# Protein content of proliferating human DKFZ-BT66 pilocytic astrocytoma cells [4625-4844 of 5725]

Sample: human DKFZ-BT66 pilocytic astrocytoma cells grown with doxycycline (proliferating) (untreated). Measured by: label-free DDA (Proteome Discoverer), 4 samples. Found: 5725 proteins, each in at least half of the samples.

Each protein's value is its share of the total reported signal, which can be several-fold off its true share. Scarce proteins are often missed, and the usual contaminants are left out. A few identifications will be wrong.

| Rank | Gene | Name | Amount (ppm) | Found in |
| --- | --- | --- | --- | --- |
| 4625 | ITGA4 | Integrin alpha-4 | 2.9 | 3/4 |
| 4626 | AKAP11 | A-kinase anchor protein 11 | 2.9 | 4/4 |
| 4627 | HMGA2 | High mobility group protein HMGI-C | 2.9 | 4/4 |
| 4628 | NT5C | 5'(3')-deoxyribonucleotidase, cytosolic type | 2.9 | 4/4 |
| 4629 | MNAT1 | CDK-activating kinase assembly factor MAT1 | 2.9 | 4/4 |
| 4630 | CDCA3 | Cell division cycle-associated protein 3 | 2.9 | 4/4 |
| 4631 | CCNB1 | G2/mitotic-specific cyclin-B1 | 2.9 | 4/4 |
| 4632 | CDC123 | Translation initiation factor eIF2 assembly protein | 2.9 | 4/4 |
| 4633 | TRIM4 | E3 ubiquitin-protein ligase TRIM4 | 2.9 | 4/4 |
| 4634 | KSR1 | Kinase suppressor of Ras 1 | 2.9 | 4/4 |
| 4635 | AMDHD2 | N-acetylglucosamine-6-phosphate deacetylase | 2.9 | 4/4 |
| 4636 | YPEL5 | Protein yippee-like 5 | 2.9 | 4/4 |
| 4637 | FCGRT | IgG receptor FcRn large subunit p51 | 2.9 | 4/4 |
| 4638 | PPP2R5C | Serine/threonine-protein phosphatase 2A 56 kDa regulatory subunit gamma isoform | 2.9 | 4/4 |
| 4639 | PIAS1 | E3 SUMO-protein ligase PIAS1 | 2.9 | 4/4 |
| 4640 | PEX1 | Peroxisomal ATPase PEX1 | 2.9 | 4/4 |
| 4641 | LSM1 | U6 snRNA-associated Sm-like protein LSm1 | 2.9 | 4/4 |
| 4642 | PKD2 | Polycystin-2 | 2.9 | 4/4 |
| 4643 | MARK3 | MAP/microtubule affinity-regulating kinase 3 | 2.9 | 4/4 |
| 4644 | INTS10 | Integrator complex subunit 10 | 2.9 | 4/4 |
| 4645 | NCAPH2 | Condensin-2 complex subunit H2 | 2.9 | 4/4 |
| 4646 | PMF1 | Polyamine-modulated factor 1 | 2.9 | 4/4 |
| 4647 | KIF21A | Kinesin-like protein KIF21A | 2.9 | 4/4 |
| 4648 | ARVCF | Splicing regulator ARVCF | 2.9 | 4/4 |
| 4649 | COMMD1 | COMM domain-containing protein 1 | 2.9 | 4/4 |
| 4650 | TRMT5 | tRNA (guanine(37)-N(1))-methyltransferase | 2.9 | 4/4 |
| 4651 | TRAFD1 | TRAF-type zinc finger domain-containing protein 1 | 2.9 | 4/4 |
| 4652 | ANO10 | Anoctamin-10 | 2.9 | 4/4 |
| 4653 | MT-ND5 | NADH-ubiquinone oxidoreductase chain 5 | 2.8 | 4/4 |
| 4654 | RNASEH2C | Ribonuclease H2 subunit C | 2.8 | 4/4 |
| 4655 | SLC25A19 | Mitochondrial thiamine pyrophosphate carrier | 2.8 | 4/4 |
| 4656 | SLC9A6 | Sodium/hydrogen exchanger 6 | 2.8 | 4/4 |
| 4657 | GOLPH3L | Golgi phosphoprotein 3-like | 2.8 | 4/4 |
| 4658 | STAMBP | STAM-binding protein | 2.8 | 4/4 |
| 4659 | YTHDF1 | YTH domain-containing family protein 1 | 2.8 | 4/4 |
| 4660 | PAXBP1 | PAX3- and PAX7-binding protein 1 | 2.8 | 4/4 |
| 4661 | BPTF | Nucleosome-remodeling factor subunit BPTF | 2.8 | 4/4 |
| 4662 | RIOK2 | Serine/threonine-protein kinase RIO2 | 2.8 | 4/4 |
| 4663 | TEX2 | Testis-expressed protein 2 | 2.8 | 4/4 |
| 4664 | TRAPPC13 | Trafficking protein particle complex subunit 13 | 2.8 | 4/4 |
| 4665 | SLC1A4 | Neutral amino acid transporter A | 2.8 | 4/4 |
| 4666 | MPV17 | Mitochondrial inner membrane protein Mpv17 | 2.8 | 4/4 |
| 4667 | MORC3 | MORC family CW-type zinc finger protein 3 | 2.8 | 4/4 |
| 4668 | FNBP4 | Formin-binding protein 4 | 2.8 | 4/4 |
| 4669 | CYP2U1 | Cytochrome P450 2U1 | 2.8 | 4/4 |
| 4670 | TIMELESS | Protein timeless homolog | 2.8 | 4/4 |
| 4671 | URI1 | Unconventional prefoldin RPB5 interactor 1 | 2.8 | 4/4 |
| 4672 | MIDEAS | Mitotic deacetylase-associated SANT domain protein | 2.8 | 4/4 |
| 4673 | CLASP2 | CLIP-associating protein 2 | 2.8 | 4/4 |
| 4674 | EIF1B | Eukaryotic translation initiation factor 1b | 2.8 | 4/4 |
| 4675 | PSEN1 | Presenilin-1 | 2.8 | 4/4 |
| 4676 | VPS36 | Vacuolar protein-sorting-associated protein 36 | 2.8 | 4/4 |
| 4677 | NT5DC3 | 5'-nucleotidase domain-containing protein 3 | 2.8 | 4/4 |
| 4678 | SLC7A6 | Y+L amino acid transporter 2 | 2.8 | 3/4 |
| 4679 | COMMD10 | COMM domain-containing protein 10 | 2.8 | 4/4 |
| 4680 | INPP5K | Inositol polyphosphate 5-phosphatase K | 2.8 | 4/4 |
| 4681 | TLE5 | TLE family member 5 | 2.8 | 4/4 |
| 4682 | TSC2 | Tuberin | 2.8 | 4/4 |
| 4683 | RABGEF1 | Rab5 GDP/GTP exchange factor | 2.8 | 4/4 |
| 4684 | ALG3 | Dol-P-Man:Man(5)GlcNAc(2)-PP-Dol alpha-1,3-mannosyltransferase | 2.7 | 4/4 |
| 4685 | ITFG1 | T-cell immunomodulatory protein | 2.7 | 4/4 |
| 4686 | PLXNB1 | Plexin-B1 | 2.7 | 3/4 |
| 4687 | MRPL14 | Large ribosomal subunit protein uL14m | 2.7 | 4/4 |
| 4688 | OLFML2A | Olfactomedin-like protein 2A | 2.7 | 4/4 |
| 4689 | VPS39 | Vam6/Vps39-like protein | 2.7 | 4/4 |
| 4690 | MPHOSPH8 | M-phase phosphoprotein 8 | 2.7 | 4/4 |
| 4691 | DGAT1 | Diacylglycerol O-acyltransferase 1 | 2.7 | 3/4 |
| 4692 | SMYD5 | Protein-lysine N-trimethyltransferase SMYD5 | 2.7 | 4/4 |
| 4693 | TSSC4 | U5 small nuclear ribonucleoprotein TSSC4 | 2.7 | 4/4 |
| 4694 | TBP | TATA-box-binding protein | 2.7 | 4/4 |
| 4695 | MRPL32 | Large ribosomal subunit protein bL32m | 2.7 | 4/4 |
| 4696 | GEMIN7 | Gem-associated protein 7 | 2.7 | 4/4 |
| 4697 | ARK2N | Protein ARK2N | 2.7 | 4/4 |
| 4698 | ARAF | Serine/threonine-protein kinase A-Raf | 2.7 | 4/4 |
| 4699 | ASL | Argininosuccinate lyase | 2.7 | 4/4 |
| 4700 | INTS13 | Integrator complex subunit 13 | 2.7 | 4/4 |
| 4701 | MAP4K5 | Mitogen-activated protein kinase kinase kinase kinase 5 | 2.7 | 4/4 |
| 4702 | RXRB | Retinoic acid receptor RXR-beta | 2.7 | 4/4 |
| 4703 | RALGAPA1 | Ral GTPase-activating protein subunit alpha-1 | 2.7 | 4/4 |
| 4704 | COG4 | Conserved oligomeric Golgi complex subunit 4 | 2.7 | 4/4 |
| 4705 | MED27 | Mediator of RNA polymerase II transcription subunit 27 | 2.7 | 4/4 |
| 4706 | MALSU1 | Mitochondrial assembly of ribosomal large subunit protein 1 | 2.7 | 3/4 |
| 4707 | TDRKH | Tudor and KH domain-containing protein | 2.6 | 4/4 |
| 4708 | PUM3 | Pumilio homolog 3 | 2.6 | 4/4 |
| 4709 | COL22A1 | Collagen alpha-1(XXII) chain | 2.6 | 4/4 |
| 4710 | AVEN | Cell death regulator Aven | 2.6 | 4/4 |
| 4711 | FITM2 | Acyl-coenzyme A diphosphatase FITM2 | 2.6 | 4/4 |
| 4712 | FADS1 | Acyl-CoA (8-3)-desaturase | 2.6 | 4/4 |
| 4713 | PIP4P1 | Type 1 phosphatidylinositol 4,5-bisphosphate 4-phosphatase | 2.6 | 4/4 |
| 4714 | PHAX | Phosphorylated adapter RNA export protein | 2.6 | 4/4 |
| 4715 | NLE1 | Notchless protein homolog 1 | 2.6 | 4/4 |
| 4716 | MYO19 | Unconventional myosin-XIX | 2.6 | 4/4 |
| 4717 | SLC66A2 | Solute carrier family 66 member 2 | 2.6 | 4/4 |
| 4718 | CASP6 | Caspase-6 | 2.6 | 4/4 |
| 4719 | TRAPPC6B | Trafficking protein particle complex subunit 6B | 2.6 | 4/4 |
| 4720 | DNAJC17 | DnaJ homolog subfamily C member 17 | 2.6 | 4/4 |
| 4721 | RRP8 | Ribosomal RNA-processing protein 8 | 2.6 | 4/4 |
| 4722 | FAM210A | Protein FAM210A | 2.6 | 4/4 |
| 4723 | RNF113A | E3 ubiquitin-protein ligase RNF113A | 2.6 | 3/4 |
| 4724 | DHX8 | ATP-dependent RNA helicase DHX8 | 2.6 | 4/4 |
| 4725 | IMPDH1 | Inosine-5'-monophosphate dehydrogenase 1 | 2.6 | 4/4 |
| 4726 | RBBP9 | Serine hydrolase RBBP9 | 2.6 | 4/4 |
| 4727 | LTV1 | Protein LTV1 homolog | 2.6 | 4/4 |
| 4728 | BUD23 | 18S rRNA (guanine-N(7))-methyltransferase | 2.6 | 4/4 |
| 4729 | DCTPP1 | dCTP pyrophosphatase 1 | 2.6 | 4/4 |
| 4730 | DHX57 | Putative ATP-dependent RNA helicase DHX57 | 2.6 | 3/4 |
| 4731 | RCC1L | RCC1-like G exchanging factor-like protein | 2.6 | 4/4 |
| 4732 | NR2C2AP | Nuclear receptor 2C2-associated protein | 2.5 | 4/4 |
| 4733 | IRAK2 | Interleukin-1 receptor-associated kinase-like 2 | 2.5 | 4/4 |
| 4734 | USP16 | Ubiquitin carboxyl-terminal hydrolase 16 | 2.5 | 4/4 |
| 4735 | CD99L2 | CD99 antigen-like protein 2 | 2.5 | 4/4 |
| 4736 | ADAM15 | Disintegrin and metalloproteinase domain-containing protein 15 | 2.5 | 4/4 |
| 4737 | OGFRL1 | Opioid growth factor receptor-like protein 1 | 2.5 | 4/4 |
| 4738 | KATNB1 | Katanin p80 WD40 repeat-containing subunit B1 | 2.5 | 3/4 |
| 4739 | RETREG2 | Reticulophagy regulator 2 | 2.5 | 4/4 |
| 4740 | MTMR6 | Phosphatidylinositol-3,5-bisphosphate 3-phosphatase MTMR6 | 2.5 | 4/4 |
| 4741 | EIF2D | Eukaryotic translation initiation factor 2D | 2.5 | 4/4 |
| 4742 | CTSK | Cathepsin K | 2.5 | 4/4 |
| 4743 | KDELR1 | ER lumen protein-retaining receptor 1 | 2.5 | 4/4 |
| 4744 | BCL7B | B-cell CLL/lymphoma 7 protein family member B | 2.5 | 4/4 |
| 4745 | TUT7 | Terminal uridylyltransferase 7 | 2.5 | 4/4 |
| 4746 | PDE6D | Retinal rod rhodopsin-sensitive cGMP 3',5'-cyclic phosphodiesterase subunit delta | 2.5 | 4/4 |
| 4747 | CTDSPL2 | CTD small phosphatase-like protein 2 | 2.5 | 4/4 |
| 4748 | WNT5B | Protein Wnt-5b | 2.5 | 4/4 |
| 4749 | MLH1 | DNA mismatch repair protein Mlh1 | 2.5 | 4/4 |
| 4750 | NUDT16 | U8 snoRNA-decapping enzyme | 2.5 | 4/4 |
| 4751 | CNOT4 | CCR4-NOT transcription complex subunit 4 | 2.5 | 3/4 |
| 4752 | RPL26L1 | Ribosomal protein uL24-like | 2.5 | 4/4 |
| 4753 | RBM7 | RNA-binding protein 7 | 2.5 | 4/4 |
| 4754 | DGUOK | Deoxyguanosine kinase, mitochondrial | 2.5 | 4/4 |
| 4755 | BORCS6 | BLOC-1-related complex subunit 6 | 2.5 | 4/4 |
| 4756 | ALG1 | Chitobiosyldiphosphodolichol beta-mannosyltransferase | 2.5 | 4/4 |
| 4757 | MAOA | Amine oxidase [flavin-containing] A | 2.5 | 4/4 |
| 4758 | MYADM | Myeloid-associated differentiation marker | 2.5 | 4/4 |
| 4759 | KIF14 | Kinesin-like protein KIF14 | 2.5 | 4/4 |
| 4760 | ORC2 | Origin recognition complex subunit 2 | 2.4 | 4/4 |
| 4761 | HERC5 | E3 ISG15--protein ligase HERC5 | 2.4 | 4/4 |
| 4762 | APCDD1 | Protein APCDD1 | 2.4 | 4/4 |
| 4763 | CDK13 | Cyclin-dependent kinase 13 | 2.4 | 4/4 |
| 4764 | NECTIN3 | Nectin-3 | 2.4 | 4/4 |
| 4765 | NSMCE4A | Non-structural maintenance of chromosomes element 4 homolog A | 2.4 | 4/4 |
| 4766 | AK6 | Adenylate kinase isoenzyme 6 | 2.4 | 4/4 |
| 4767 | CNNM4 | Metal transporter CNNM4 | 2.4 | 4/4 |
| 4768 | UBTD1 | Ubiquitin domain-containing protein 1 | 2.4 | 4/4 |
| 4769 | ARHGEF6 | Rho guanine nucleotide exchange factor 6 | 2.4 | 4/4 |
| 4770 | GALM | Galactose mutarotase | 2.4 | 3/4 |
| 4771 | ENTPD4 | Ectonucleoside triphosphate diphosphohydrolase 4 | 2.4 | 4/4 |
| 4772 | PLXNA2 | Plexin-A2 | 2.4 | 4/4 |
| 4773 | MED6 | Mediator of RNA polymerase II transcription subunit 6 | 2.4 | 4/4 |
| 4774 | ZNF768 | Zinc finger protein 768 | 2.4 | 4/4 |
| 4775 | PTPN14 | Tyrosine-protein phosphatase non-receptor type 14 | 2.4 | 4/4 |
| 4776 | UTP20 | Small subunit processome component 20 homolog | 2.4 | 4/4 |
| 4777 | DENND4A | C-myc promoter-binding protein | 2.4 | 4/4 |
| 4778 | PRKCH | Protein kinase C eta type | 2.4 | 4/4 |
| 4779 | MCL1 | Induced myeloid leukemia cell differentiation protein Mcl-1 | 2.4 | 4/4 |
| 4780 | DDX19B | ATP-dependent RNA helicase DDX19B | 2.4 | 4/4 |
| 4781 | HEATR6 | HEAT repeat-containing protein 6 | 2.4 | 4/4 |
| 4782 | SCPEP1 | Retinoid-inducible serine carboxypeptidase | 2.4 | 4/4 |
| 4783 | CLK3 | Dual specificity protein kinase CLK3 | 2.3 | 4/4 |
| 4784 | MTFP1 | Mitochondrial fission process protein 1 | 2.3 | 4/4 |
| 4785 | TBC1D10A | TBC1 domain family member 10A | 2.3 | 4/4 |
| 4786 | LRRC15 | Leucine-rich repeat-containing protein 15 | 2.3 | 4/4 |
| 4787 | CCNT1 | Cyclin-T1 | 2.3 | 4/4 |
| 4788 | NSMCE1 | Non-structural maintenance of chromosomes element 1 homolog | 2.3 | 4/4 |
| 4789 | PEX3 | Peroxisomal biogenesis factor 3 | 2.3 | 4/4 |
| 4790 | PLXNA1 | Plexin-A1 | 2.3 | 4/4 |
| 4791 | POU2F1 | POU domain, class 2, transcription factor 1 | 2.3 | 3/4 |
| 4792 | CORO1A | Coronin-1A | 2.3 | 3/4 |
| 4793 | PREX1 | Phosphatidylinositol 3,4,5-trisphosphate-dependent Rac exchanger 1 protein | 2.3 | 3/4 |
| 4794 | RB1 | Retinoblastoma-associated protein | 2.3 | 4/4 |
| 4795 | LETMD1 | LETM1 domain-containing protein 1 | 2.3 | 4/4 |
| 4796 | LIMCH1 | LIM and calponin homology domains-containing protein 1 | 2.3 | 4/4 |
| 4797 | UBE2B | Ubiquitin-conjugating enzyme E2 B | 2.3 | 4/4 |
| 4798 | CHUK | Inhibitor of nuclear factor kappa-B kinase subunit alpha | 2.3 | 4/4 |
| 4799 | PCDHGA9 | Protocadherin gamma-A9 | 2.3 | 4/4 |
| 4800 | LPCAT4 | Lysophospholipid acyltransferase LPCAT4 | 2.3 | 4/4 |
| 4801 | FNTB | Protein farnesyltransferase subunit beta | 2.3 | 4/4 |
| 4802 | CCDC12 | Coiled-coil domain-containing protein 12 | 2.3 | 4/4 |
| 4803 | TCAF1 | TRPM8 channel-associated factor 1 | 2.2 | 4/4 |
| 4804 | GNPTG | N-acetylglucosamine-1-phosphotransferase subunit gamma | 2.2 | 4/4 |
| 4805 | COMMD4 | COMM domain-containing protein 4 | 2.2 | 4/4 |
| 4806 | UBE2E1 | Ubiquitin-conjugating enzyme E2 E1 | 2.2 | 4/4 |
| 4807 | PPAN | Suppressor of SWI4 1 homolog | 2.2 | 4/4 |
| 4808 | TFB2M | Dimethyladenosine transferase 2, mitochondrial | 2.2 | 4/4 |
| 4809 | CFB | Complement factor B | 2.2 | 4/4 |
| 4810 | MAP2K4 | Dual specificity mitogen-activated protein kinase kinase 4 | 2.2 | 4/4 |
| 4811 | PREPL | Prolyl endopeptidase-like | 2.2 | 3/4 |
| 4812 | TMEM87B | Transmembrane protein 87B | 2.2 | 3/4 |
| 4813 | CNIH3 | Protein cornichon homolog 3 | 2.2 | 3/4 |
| 4814 | DOK1 | Docking protein 1 | 2.2 | 4/4 |
| 4815 | MIER1 | Mesoderm induction early response protein 1 | 2.2 | 4/4 |
| 4816 | TBCC | Tubulin-specific chaperone C | 2.2 | 4/4 |
| 4817 | ITM2B | Integral membrane protein 2B | 2.2 | 4/4 |
| 4818 | PPM1B | Protein phosphatase 1B | 2.2 | 3/4 |
| 4819 | SENP1 | Sentrin-specific protease 1 | 2.2 | 3/4 |
| 4820 | TGFBR1 | TGF-beta receptor type-1 | 2.2 | 2/4 |
| 4821 | PNKD | Probable thioesterase PNKD | 2.2 | 3/4 |
| 4822 | MED25 | Mediator of RNA polymerase II transcription subunit 25 | 2.2 | 4/4 |
| 4823 | PYCARD | Apoptosis-associated speck-like protein containing a CARD | 2.2 | 4/4 |
| 4824 | RHBDD2 | Rhomboid domain-containing protein 2 | 2.2 | 4/4 |
| 4825 | PRSS23 | Serine protease 23 | 2.2 | 4/4 |
| 4826 | ANK1 | Ankyrin-1 | 2.2 | 4/4 |
| 4827 | DCAF6 | DDB1- and CUL4-associated factor 6 | 2.2 | 4/4 |
| 4828 | ARHGAP22 | Rho GTPase-activating protein 22 | 2.2 | 4/4 |
| 4829 | POLR3A | DNA-directed RNA polymerase III subunit RPC1 | 2.2 | 4/4 |
| 4830 | FBXO38 | F-box only protein 38 | 2.2 | 4/4 |
| 4831 | CGAS | Cyclic GMP-AMP synthase | 2.2 | 4/4 |
| 4832 | SCAP | Sterol regulatory element-binding protein cleavage-activating protein | 2.2 | 4/4 |
| 4833 | GNL3L | Guanine nucleotide-binding protein-like 3-like protein | 2.2 | 4/4 |
| 4834 | TDP1 | Tyrosyl-DNA phosphodiesterase 1 | 2.1 | 4/4 |
| 4835 | CRBN | Protein cereblon | 2.1 | 4/4 |
| 4836 | FAM118B | Protein FAM118B | 2.1 | 4/4 |
| 4837 | BAZ2A | Bromodomain adjacent to zinc finger domain protein 2A | 2.1 | 4/4 |
| 4838 | VPS13A | Intermembrane lipid transfer protein VPS13A | 2.1 | 4/4 |
| 4839 | OLFML3 | Olfactomedin-like protein 3 | 2.1 | 4/4 |
| 4840 | SDAD1 | Protein SDA1 homolog | 2.1 | 4/4 |
| 4841 | METTL13 | eEF1A lysine and N-terminal methyltransferase | 2.1 | 4/4 |
| 4842 | TAPT1 | Transmembrane anterior posterior transformation protein 1 homolog | 2.1 | 4/4 |
| 4843 | PRKAB2 | 5'-AMP-activated protein kinase subunit beta-2 | 2.1 | 4/4 |
| 4844 | SLC30A6 | Zinc transporter 6 | 2.1 | 4/4 |